## Exo-glucosaminidase LytG (lytG) in Bacillus subtilis [O32083]

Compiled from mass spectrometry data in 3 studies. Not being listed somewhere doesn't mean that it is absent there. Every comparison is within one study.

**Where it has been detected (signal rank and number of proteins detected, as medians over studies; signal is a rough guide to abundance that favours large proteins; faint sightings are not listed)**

- cultured cells | no. 910 of 2200 (1 study)

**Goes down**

- 3% ethanol (60 min) vs untreated — Bacillus subtilis PY79 wild-type cells — 2.2× (n=3)
- 3% ethanol (60 min) vs untreated, in stressosome deletion strain — Bacillus subtilis PY79 cells with clean deletion of rsbRA-rsbS and all other stressosome components — 1.7× (n=3)
- 20 h vs 8 h of biofilm growth — pellicle biofilm of Bacillus subtilis NCIB 3610 — 1.7× (n=3)
- 32 h vs 8 h of biofilm growth — pellicle biofilm of Bacillus subtilis NCIB 3610 — quantified only in 8 h (n=3)